== RHTO_07046 – Capsular associated protein in Rhodotorula toruloides ==

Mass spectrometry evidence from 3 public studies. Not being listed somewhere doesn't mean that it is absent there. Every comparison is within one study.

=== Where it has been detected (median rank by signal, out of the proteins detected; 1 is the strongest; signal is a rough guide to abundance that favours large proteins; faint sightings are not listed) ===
- cultured cells | rank 1300 of 2800 (3 studies, 1100 to 1400)

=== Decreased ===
- 120 h stationary phase vs 48 h exponential phase — Rhodotorula toruloides cells grown on xylose in batch bioreactors — 1.6x (n=3)
- 168 h late stationary phase vs 48 h exponential phase — Rhodotorula toruloides cells grown on xylose in batch bioreactors — 1.6x (n=3)